Title: pth (Peptidyl-tRNA hydrolase) in Streptomyces coelicolor

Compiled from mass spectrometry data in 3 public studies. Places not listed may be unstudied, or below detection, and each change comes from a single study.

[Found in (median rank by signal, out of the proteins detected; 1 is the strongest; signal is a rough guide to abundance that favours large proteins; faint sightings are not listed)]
* cultured cells — no. 1000 of 1800 (2 studies, 780 to 1300)

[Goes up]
* strain 9H1A vs wild type [Streptomyces coelicolor colonies grown on SFM agar]: 1.9-fold (n=3)

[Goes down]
* strain 2H1A vs wild type [Streptomyces coelicolor colonies grown on SFM agar]: 1.8-fold (n=3)